## pstA Phosphate transport system permease protein PstA, Escherichia coli

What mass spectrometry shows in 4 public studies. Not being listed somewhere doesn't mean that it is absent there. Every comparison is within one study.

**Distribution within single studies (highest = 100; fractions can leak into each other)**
* fractions of cultured cells: membrane vesicles, gradient fraction 4 100, membrane vesicles, gradient fraction 3 86, membrane vesicles, gradient fraction 5 83, membrane vesicles, gradient fraction 6 67, down to membrane vesicles 36

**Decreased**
* Escherichia coli W3110 Δrha cells carrying a rhamnose-inducible expression vector, grown in LB; periplasmic hGH production (OmpA signal peptide) vs empty vector: 1.9x (n=3)
* Escherichia coli K-12 MG1655 cultures; 5x rnpA49 amplification vs rnpA49 parent, both at 30 C: 1.5x (n=2)
* Escherichia coli K-12 MG1655 cultures; 5x rnpA49 amplification vs rnpA49 parent, both at 40 C: 2x (n=2)

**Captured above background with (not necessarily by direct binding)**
* anti-FLAG pull-downs from Escherichia coli K12 lysate with TEV elution; RpoB-SPA pull-down vs untagged K12 mock pull-down: quantified only in RpoB bait (n=3, technical repeats)